# CNN2, Calponin-2, Sus scrofa

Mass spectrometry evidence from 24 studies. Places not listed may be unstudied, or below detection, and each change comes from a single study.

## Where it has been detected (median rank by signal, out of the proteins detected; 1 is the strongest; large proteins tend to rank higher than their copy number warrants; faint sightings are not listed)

  IPEC-J2 cells (Sus scrofa with Salmonella enterica) [rank 93 of 2100 (1 study)]
  IPEC-J2 cells [rank 110 of 2000 (1 study)]
  peripheral blood mononuclear cells [rank 240 of 2800 (1 study)]
  lung [rank 310 of 4200 (2 studies, 280 to 350)]
  lung [rank 340 of 4600 (1 study)]
  lung lower lobe [rank 340 of 3200 (1 study)]
  pancreatic ductal organoids [rank 570 of 8300 (1 study)]
  lung upper lobe [rank 370 of 2900 (1 study)]
  airway leukocytes [rank 380 of 2400 (1 study)]
  blood plasma [rank 390 of 1000 (1 study)]
  artery [rank 610 of 2100 (1 study)]
  vocal fold [rank 780 of 1600 (1 study)]
  granulosa cells [rank 1200 of 3700 (2 studies, 700 to 1700)]
  jejunum [rank 1200 of 3500 (1 study)]
  duodenum [rank 1600 of 3500 (1 study)]
  anterior pituitary cells [rank 2300 of 6400 (1 study)]
  longissimus dorsi muscle [rank 2000 of 5100 (1 study)]
  heart [rank 1400 of 2400 (1 study)]
  left atrium [rank 2200 of 5200 (1 study)]
  left ventricle [rank 2300 of 5000 (1 study)]
  right atrium [rank 2400 of 5200 (1 study)]
  pancreas [rank 2700 of 6500 (2 studies, 2400 to 2900)]
  liver [rank 2700 of 5600 (1 study)]
  right ventricle [rank 2500 of 5000 (1 study)]
  endometrium [rank 3400 of 5100 (1 study)]

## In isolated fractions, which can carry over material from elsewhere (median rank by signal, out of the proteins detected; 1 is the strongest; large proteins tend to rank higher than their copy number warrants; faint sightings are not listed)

  small intestine, decellularized extracellular matrix [rank 73 of 730 (1 study)]
  stomach, decellularized extracellular matrix [rank 160 of 660 (1 study)]
  artery, decellularized extracellular matrix [rank 680 of 2400 (1 study)]

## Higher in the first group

  360 days vs 60 days of age [backfat of Ningxiang barrow pigs]: 1.4× (n=3)
  Duchenne muscular dystrophy model (DMD exon 52 deletion) vs wild type [skeletal muscle (tibialis cranialis) of 3.5-month-old pigs]: 1.9× (n=3)

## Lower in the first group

  6 months vs 0 months old, small-body Lijiang pigs [longissimus dorsi muscle of small-body Lijiang pigs]: 1.6× (n=3)